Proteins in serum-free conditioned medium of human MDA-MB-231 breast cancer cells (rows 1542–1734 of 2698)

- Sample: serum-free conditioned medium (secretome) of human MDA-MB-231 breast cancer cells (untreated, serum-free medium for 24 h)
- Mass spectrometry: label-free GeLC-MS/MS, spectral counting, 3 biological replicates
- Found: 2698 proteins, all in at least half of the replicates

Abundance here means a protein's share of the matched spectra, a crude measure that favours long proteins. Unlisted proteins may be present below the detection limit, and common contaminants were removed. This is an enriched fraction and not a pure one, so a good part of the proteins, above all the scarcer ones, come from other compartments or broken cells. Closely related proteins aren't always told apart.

| Rank | Gene | Description | Share (ppm) | Known location |
| --- | --- | --- | --- | --- |
| 1542 | DNPH1 | 5-hydroxymethyl-dUMP N-hydrolase | 96 | cytoplasm and nucleus |
| 1543 | H2BC13/H2BC14/H2BC15/… | Histone H2B type 1-L | 96 | nucleus and chromosome |
| 1544 | CAV1/CAV3 | Caveolin-1 | 96 | Golgi and cell membrane |
| 1545 | ROR1 | Inactive tyrosine-protein kinase transmembrane receptor ROR1 | 95 | membrane and cell projection |
| 1546 | PRRC2C | Protein PRRC2C | 95 | cytoplasm and stress granule |
| 1547 | MKI67 | Proliferation marker protein Ki-67 | 95 | chromosome and nucleus |
| 1548 | UBE2D3/UBE2D2 | Ubiquitin-conjugating enzyme E2 D3 | 95 | cell membrane and endosome membrane |
| 1549 | CAST | Calpastatin | 95 |  |
| 1550 | LSM2 | U6 snRNA-associated Sm-like protein LSm2 | 95 | nucleus |
| 1551 | PFDN1 | Prefoldin subunit 1 | 95 |  |
| 1552 | LRRC20 | Leucine-rich repeat-containing protein 20 | 95 |  |
| 1553 | SRSF7 | Serine/arginine-rich splicing factor 7 | 95 | nucleus and cytoplasm |
| 1554 | ABCF1 | ATP-binding cassette sub-family F member 1 | 95 | cytoplasm and nucleus |
| 1555 | SRSF6 | Serine/arginine-rich splicing factor 6 | 95 | nucleus |
| 1556 | LIMA1 | LIM domain and actin-binding protein 1 | 95 | cytoplasm and cell junction |
| 1557 | STX7 | Syntaxin-7 | 94 | early endosome membrane |
| 1558 | IL18 | Interleukin-18 | 94 | cytoplasm and cytosol |
| 1559 | PFN2 | Profilin-2 | 94 | cytoplasm and cytoskeleton |
| 1560 | IL11 | Interleukin-11 | 94 | secreted |
| 1561 | OSBP/OSBP2 | Oxysterol-binding protein 1 | 94 | cytoplasm and cytosol |
| 1562 | PPM1A | Protein phosphatase 1A | 94 | nucleus and cytoplasm |
| 1563 | SIL1 | Nucleotide exchange factor SIL1 | 94 | endoplasmic reticulum |
| 1564 | ARSB | Arylsulfatase B | 93 | lysosome and cell surface |
| 1565 | BAX | Apoptosis regulator BAX | 93 | mitochondrion and cytoplasm |
| 1566 | OLFML3 | Olfactomedin-like protein 3 | 93 | secreted |
| 1567 | TUBB2A | Tubulin beta-2A chain | 93 | cytoplasm and cytoskeleton |
| 1568 | DIS3L2 | DIS3-like exonuclease 2 | 93 | cytoplasm and p-body |
| 1569 | PGF | Placenta growth factor | 93 | secreted |
| 1570 | DPYD | Dihydropyrimidine dehydrogenase [NADP(+)] | 93 | cytoplasm |
| 1571 | HNRNPH3 | Heterogeneous nuclear ribonucleoprotein H3 | 92 | nucleus |
| 1572 | CNN3 | Calponin-3 | 92 |  |
| 1573 | EIF4E | Eukaryotic translation initiation factor 4E | 92 | cytoplasm and p-body |
| 1574 | PPP6R3 | Serine/threonine-protein phosphatase 6 regulatory subunit 3 | 92 | cytoplasm and nucleus |
| 1575 | HEBP1 | Heme-binding protein 1 | 92 | cytoplasm |
| 1576 | CAP2 | Adenylyl cyclase-associated protein 2 | 91 | cell membrane |
| 1577 | ST6GAL1 | Beta-galactoside alpha-2,6-sialyltransferase 1 | 91 | Golgi and secreted |
| 1578 | NRP2 | Neuropilin-2 | 91 | membrane and secreted |
| 1579 | MGAT1 | Alpha-1,3-mannosyl-glycoprotein 2-beta-N-acetylglucosaminyltransferase | 91 | Golgi and cytoplasm |
| 1580 | CTNNB1 | Catenin beta-1 | 91 | cytoplasm and nucleus |
| 1581 | MYH14 | Myosin-14 | 91 |  |
| 1582 | DTD1 | D-aminoacyl-tRNA deacylase 1 | 91 | nucleus and cytoplasm |
| 1583 | EPS15L1 | Epidermal growth factor receptor substrate 15-like 1 | 91 | cell membrane and nucleus |
| 1584 | MLEC | Malectin | 90 | endoplasmic reticulum |
| 1585 | LARS2 | Leucine--tRNA ligase, mitochondrial | 90 | mitochondrion |
| 1586 | PML | Protein PML | 89 | nucleus and nucleoplasm |
| 1587 | ABCF2 | ATP-binding cassette sub-family F member 2 | 89 |  |
| 1588 | WDR82 | WD repeat-containing protein 82 | 89 | nucleus and chromosome |
| 1589 | SH3BGRL3 | SH3 domain-binding glutamic acid-rich-like protein 3 | 89 | cytoplasm and cytosol |
| 1590 | PDCD6 | Programmed cell death protein 6 | 89 | endoplasmic reticulum and cytoplasmic vesicle |
| 1591 | PTRHD1 | Putative peptidyl-tRNA hydrolase PTRHD1 | 89 |  |
| 1592 | RNPS1 | RNA-binding protein with serine-rich domain 1 | 88 | nucleus and cytoplasm |
| 1593 | ARL3 | ADP-ribosylation factor-like protein 3 | 88 | Golgi and cytoplasm |
| 1594 | DCTD | Deoxycytidylate deaminase | 88 |  |
| 1595 | NUDT19 | Acyl-coenzyme A diphosphatase NUDT19 | 88 | peroxisome |
| 1596 | PAPSS1 | Bifunctional 3'-phosphoadenosine 5'-phosphosulfate synthase 1 | 88 |  |
| 1597 | CDA | Cytidine deaminase | 87 |  |
| 1598 | COX5B | Cytochrome c oxidase subunit 5B, mitochondrial | 87 | mitochondrion |
| 1599 | SSBP1 | Single-stranded DNA-binding protein, mitochondrial | 87 | mitochondrion |
| 1600 | LONP1 | Lon protease homolog, mitochondrial | 87 | mitochondrion |
| 1601 | YKT6 | Synaptobrevin homolog YKT6 | 87 | cytoplasm and cytosol |
| 1602 | BPNT2 | Golgi-resident adenosine 3',5'-bisphosphate 3'-phosphatase | 87 | Golgi |
| 1603 | NRAS | GTPase NRas | 87 | cell membrane and Golgi |
| 1604 | CUTA | Protein CutA | 87 |  |
| 1605 | NUDT1 | Oxidized purine nucleoside triphosphate hydrolase | 87 | cytoplasm and cytosol |
| 1606 | CNPY2 | Protein canopy homolog 2 | 87 | endoplasmic reticulum |
| 1607 | HINT2 | Adenosine 5'-monophosphoramidase HINT2 | 87 | mitochondrion |
| 1608 | EIF2B5 | Translation initiation factor eIF2B subunit epsilon | 87 | cytoplasm and cytosol |
| 1609 | MPRIP | Myosin phosphatase Rho-interacting protein | 86 | cytoplasm and cytoskeleton |
| 1610 | LIN7C | Protein lin-7 homolog C | 86 | cell membrane and basolateral cell membrane |
| 1611 | RBM39 | RNA-binding protein 39 | 86 | nucleus |
| 1612 | AIP | AH receptor-interacting protein | 86 | cytoplasm |
| 1613 | BMP4 | Bone morphogenetic protein 4 | 86 | secreted and extracellular space |
| 1614 | PSMB9 | Proteasome subunit beta type-9 | 86 | cytoplasm and nucleus |
| 1615 | RPS26/RPS26P11 | Small ribosomal subunit protein eS26 | 86 | cytoplasm and cytosol |
| 1616 | UBLCP1 | Ubiquitin-like domain-containing CTD phosphatase 1 | 86 | nucleus |
| 1617 | ATXN2L | Ataxin-2-like protein | 85 | membrane and cytoplasm |
| 1618 | DLG1 | Disks large homolog 1 | 85 | cell membrane and basolateral cell membrane |
| 1619 | TP53I3 | Quinone oxidoreductase PIG3 | 85 |  |
| 1620 | SCLY | Selenocysteine lyase | 85 | cytoplasm and cytosol |
| 1621 | FHL2 | Four and a half LIM domains protein 2 | 85 | cytoplasm and nucleus |
| 1622 | HIBCH | 3-hydroxyisobutyryl-CoA hydrolase, mitochondrial | 85 | mitochondrion |
| 1623 | AASDHPPT | L-aminoadipate-semialdehyde dehydrogenase-phosphopantetheinyl transferase | 85 | cytoplasm and cytosol |
| 1624 | FGFR1 | Fibroblast growth factor receptor 1 | 85 | cell membrane and nucleus |
| 1625 | SNRPA1 | U2 small nuclear ribonucleoprotein A' | 85 | nucleus |
| 1626 | RMDN1 | Regulator of microtubule dynamics protein 1 | 85 | cytoplasm and cytoskeleton |
| 1627 | CTPS2 | CTP synthase 2 | 85 |  |
| 1628 | FGFRL1 | Fibroblast growth factor receptor-like 1 | 84 | membrane |
| 1629 | CCDC124 | Coiled-coil domain-containing protein 124 | 84 | cytoplasm and cytoskeleton |
| 1630 | TIGAR | Fructose-2,6-bisphosphatase TIGAR | 84 | cytoplasm and nucleus |
| 1631 | RPL15 | Large ribosomal subunit protein eL15 | 84 | cytoplasm |
| 1632 | CARM1 | Histone-arginine methyltransferase CARM1 | 84 | nucleus and cytoplasm |
| 1633 | ZNF207 | BUB3-interacting and GLEBS motif-containing protein ZNF207 | 84 | nucleus and chromosome |
| 1634 | B3GNT7 | UDP-GlcNAc:betaGal beta-1,3-N-acetylglucosaminyltransferase 7 | 84 | Golgi |
| 1635 | BAG3 | BAG family molecular chaperone regulator 3 | 84 | nucleus and cytoplasm |
| 1636 | NOP58 | Nucleolar protein 58 | 83 | nucleus and nucleolus |
| 1637 | LYAR | Cell growth-regulating nucleolar protein | 83 | nucleus and nucleolus |
| 1638 | DCK | Deoxycytidine kinase | 83 | nucleus |
| 1639 | PHPT1 | 14 kDa phosphohistidine phosphatase | 81 | cytoplasm |
| 1640 | APRT | Adenine phosphoribosyltransferase | 81 | cytoplasm |
| 1641 | HDGFL2 | Hepatoma-derived growth factor-related protein 2 | 81 | nucleus and cytoplasm |
| 1642 | MAP1LC3B/MAP1LC3B2/MAP1LC3A | Microtubule-associated protein 1 light chain 3 beta | 81 | cytoplasmic vesicle and autophagosome membrane |
| 1643 | CDC42 | Cell division control protein 42 homolog | 81 | cell membrane and cytoplasm |
| 1644 | RBX1 | E3 ubiquitin-protein ligase RBX1 | 81 | cytoplasm and nucleus |
| 1645 | COPS8 | COP9 signalosome complex subunit 8 | 81 | cytoplasm and nucleus |
| 1646 | PFDN6 | Prefoldin subunit 6 | 81 |  |
| 1647 | SARNP | SAP domain-containing ribonucleoprotein | 80 | nucleus |
| 1648 | IDH2 | Isocitrate dehydrogenase [NADP], mitochondrial | 80 | mitochondrion |
| 1649 | GLRX | Glutaredoxin-1 | 80 | cytoplasm |
| 1650 | ADAR | Double-stranded RNA-specific adenosine deaminase | 80 | cytoplasm and nucleus |
| 1651 | IFT25 | Intraflagellar transport protein 25 homolog | 80 | cell projection and cilium |
| 1652 | ELOC | Elongin-C | 80 | nucleus |
| 1653 | H2AZ2/H2AZ1 | Histone H2A.V | 80 | nucleus and chromosome |
| 1654 | VAPB | Vesicle-associated membrane protein-associated protein B/C | 80 | endoplasmic reticulum |
| 1655 | YBX3 | Y-box-binding protein 3 | 80 | cytoplasm and nucleus |
| 1656 | KIF23 | Kinesin-like protein KIF23 | 80 | nucleus and cytoplasm |
| 1657 | KNTC1 | Kinetochore-associated protein 1 | 80 | cytoplasm and nucleus |
| 1658 | PTTG1IP | Pituitary tumor-transforming gene 1 protein-interacting protein | 80 | membrane and cytoplasm |
| 1659 | CNP | 2',3'-cyclic-nucleotide 3'-phosphodiesterase | 79 | membrane and melanosome |
| 1660 | RANBP3 | Ran-binding protein 3 | 79 | cytoplasm and nucleus |
| 1661 | RPL11 | Large ribosomal subunit protein uL5 | 79 | nucleus and nucleolus |
| 1662 | CP | Ceruloplasmin | 79 | secreted |
| 1663 | RPL18A | Large ribosomal subunit protein eL20 | 79 | cytoplasm |
| 1664 | MOB1A | MOB kinase activator 1A | 79 |  |
| 1665 | VPS28 | Vacuolar protein sorting-associated protein 28 homolog | 79 | cell membrane and late endosome membrane |
| 1666 | PSMD9 | 26S proteasome non-ATPase regulatory subunit 9 | 79 |  |
| 1667 | EXOSC9 | Exosome complex component RRP45 | 79 | cytoplasm and nucleus |
| 1668 | HAT1 | Histone acetyltransferase type B catalytic subunit | 79 | nucleus and mitochondrion |
| 1669 | IFI30 | Gamma-interferon-inducible lysosomal thiol reductase | 79 | secreted and lysosome |
| 1670 | JPT2 | Jupiter microtubule associated homolog 2 | 79 | cytoplasm and nucleus |
| 1671 | CBX1 | Chromobox protein homolog 1 | 79 | nucleus |
| 1672 | DAZAP1 | DAZ-associated protein 1 | 79 | cytoplasm and nucleus |
| 1673 | MVD | Diphosphomevalonate decarboxylase | 79 | cytoplasm |
| 1674 | WDHD1 | WD repeat and HMG-box DNA-binding protein 1 | 79 | nucleus and nucleoplasm |
| 1675 | PBK | Lymphokine-activated killer T-cell-originated protein kinase | 79 |  |
| 1676 | DYNC2H1 | Cytoplasmic dynein 2 heavy chain 1 | 79 | cytoplasm and cytoskeleton |
| 1677 | RPA2 | Replication protein A 32 kDa subunit | 79 | nucleus and pml body |
| 1678 | HK2 | Hexokinase-2 | 79 | mitochondrion and cytoplasm |
| 1679 | FBXL18 | F-box/LRR-repeat protein 18 | 79 |  |
| 1680 | OGFOD1 | Prolyl 3-hydroxylase OGFOD1 | 79 | cytoplasm and nucleus |
| 1681 | PPP4C | Serine/threonine-protein phosphatase 4 catalytic subunit | 79 | cytoplasm and nucleus |
| 1682 | NDRG1 | Protein NDRG1 | 78 | cytoplasm and cytosol |
| 1683 | MEMO1 | Protein MEMO1 | 78 |  |
| 1684 | NEK9/MACROH2A2 | Serine/threonine-protein kinase Nek9 | 78 | cytoplasm and nucleus |
| 1685 | PITHD1 | PITH domain-containing protein 1 | 78 | cytoplasm |
| 1686 | NT5DC1 | 5'-nucleotidase domain-containing protein 1 | 78 |  |
| 1687 | THYN1 | Thymocyte nuclear protein 1 | 78 | nucleus |
| 1688 | CLASP2 | CLIP-associating protein 2 | 78 | cytoplasm and cytoskeleton |
| 1689 | INF2 | Inverted formin-2 | 78 | cytoplasm and perinuclear region |
| 1690 | PDXP | Chronophin | 78 | cytoplasm and cytosol |
| 1691 | CPSF1 | Cleavage and polyadenylation specificity factor subunit 1 | 78 | nucleus and nucleoplasm |
| 1692 | CMTR1 | Cap-specific mRNA (nucleoside-2'-O-)-methyltransferase 1 | 78 | nucleus |
| 1693 | EFNA5 | Ephrin-A5 | 78 | cell membrane and membrane |
| 1694 | POLR2B | DNA-directed RNA polymerase II subunit RPB2 | 78 | nucleus |
| 1695 | SNX1 | Sorting nexin-1 | 78 | endosome membrane and Golgi |
| 1696 | COPS7A | COP9 signalosome complex subunit 7a | 78 | cytoplasm and nucleus |
| 1697 | VPS4B | Vacuolar protein sorting-associated protein 4B | 78 | late endosome membrane |
| 1698 | RAE1 | mRNA export factor RAE1 | 78 | cytoplasm and nucleus |
| 1699 | RBM12 | RNA-binding protein 12 | 78 | nucleus |
| 1700 | ADAM19 | Disintegrin and metalloproteinase domain-containing protein 19 | 78 | membrane |
| 1701 | DTYMK | Thymidylate kinase | 77 |  |
| 1702 | TTC13 | Tetratricopeptide repeat protein 13 | 77 |  |
| 1703 | GALNT1 | Polypeptide N-acetylgalactosaminyltransferase 1 | 77 | Golgi and secreted |
| 1704 | DCBLD1 | Discoidin, CUB and LCCL domain-containing protein 1 | 77 | membrane |
| 1705 | HIP1R | Huntingtin-interacting protein 1-related protein | 77 | cytoplasm and perinuclear region |
| 1706 | ADGRE5/ADGRE2 | Adhesion G protein-coupled receptor E5 | 77 | cell membrane and secreted |
| 1707 | ACIN1 | Apoptotic chromatin condensation inducer in the nucleus | 77 | nucleus and nucleoplasm |
| 1708 | NIPSNAP3A/NIPSNAP3B | Protein NipSnap homolog 3A | 77 | cytoplasm and cytosol |
| 1709 | ECH1 | Delta(3,5)-Delta(2,4)-dienoyl-CoA isomerase, mitochondrial | 77 | mitochondrion and peroxisome |
| 1710 | VPS45 | Vacuolar protein sorting-associated protein 45 | 77 | Golgi and endosome membrane |
| 1711 | CRLF3 | Cytokine receptor-like factor 3 | 76 | cytoplasm |
| 1712 | EXOSC2 | Exosome complex component RRP4 | 76 | cytoplasm and nucleus |
| 1713 | SLC16A3 | Monocarboxylate transporter 4 | 76 | cell membrane and basolateral cell membrane |
| 1714 | INPP1 | Inositol polyphosphate 1-phosphatase | 76 |  |
| 1715 | IST1 | IST1 homolog | 76 | cytoplasmic vesicle and cytoplasm |
| 1716 | PIN4 | Peptidyl-prolyl cis-trans isomerase NIMA-interacting 4 | 74 | nucleus and nucleolus |
| 1717 | RPA3 | Replication protein A 14 kDa subunit | 74 | nucleus |
| 1718 | OXSR1 | Serine/threonine-protein kinase OSR1 | 74 | cytoplasm |
| 1719 | DUSP23 | Dual specificity protein phosphatase 23 | 74 | cytoplasm and cytosol |
| 1720 | RPS27 | Small ribosomal subunit protein eS27 | 74 | cytoplasm and nucleus |
| 1721 | NUDT2 | Bis(5'-nucleosyl)-tetraphosphatase [asymmetrical] | 74 |  |
| 1722 | GABARAPL2 | Gamma-aminobutyric acid receptor-associated protein-like 2 | 74 | cytoplasmic vesicle and autophagosome |
| 1723 | PDGFA | Platelet-derived growth factor subunit A | 74 | secreted |
| 1724 | RPL36 | Large ribosomal subunit protein eL36 | 74 | cytoplasm and cytosol |
| 1725 | MYDGF | Myeloid-derived growth factor | 74 | secreted and endoplasmic reticulum |
| 1726 | DYNLRB1/DYNLRB2 | Dynein light chain roadblock-type 1 | 74 | cytoplasm and cytoskeleton |
| 1727 | PPIL3 | Peptidyl-prolyl cis-trans isomerase-like 3 | 74 |  |
| 1728 | SAAL1 | Protein SAAL1 | 74 | nucleus |
| 1729 | AP2S1 | AP-2 complex subunit sigma | 74 | cell membrane and membrane |
| 1730 | RPL23 | Large ribosomal subunit protein uL14 | 74 | cytoplasm |
| 1731 | ARF4 | ADP-ribosylation factor 4 | 74 | Golgi and membrane |
| 1732 | NHLRC3 | NHL repeat-containing protein 3 | 73 | secreted |
| 1733 | GNE | Bifunctional UDP-N-acetylglucosamine 2-epimerase/N-acetylmannosamine kinase | 73 | cytoplasm and cytosol |
| 1734 | SNRPF | Small nuclear ribonucleoprotein F | 73 | cytoplasm and cytosol |